Arabidopsis thaliana At2g41020 WW domain-containing protein

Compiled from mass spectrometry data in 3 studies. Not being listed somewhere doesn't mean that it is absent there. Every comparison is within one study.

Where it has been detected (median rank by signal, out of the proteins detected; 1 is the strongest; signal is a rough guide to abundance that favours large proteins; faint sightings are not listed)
seedling: #3400 of 5800 (1 study)

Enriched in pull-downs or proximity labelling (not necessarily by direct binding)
GBPL3-TurboID-3HA pull-down vs wild-type control pull-down, in streptavidin pull-downs from biotin-treated 7-day-old Arabidopsis thaliana seedlings: quantified only in GBPL3 bait (n=2)
histone H2B-TurboID pull-down vs nuclear TurboID-YFP control, in biotin-labelled streptavidin pull-downs from transgenic Arabidopsis thaliana seedlings expressing nuclear TurboID-YFP: 4.3× (n=3)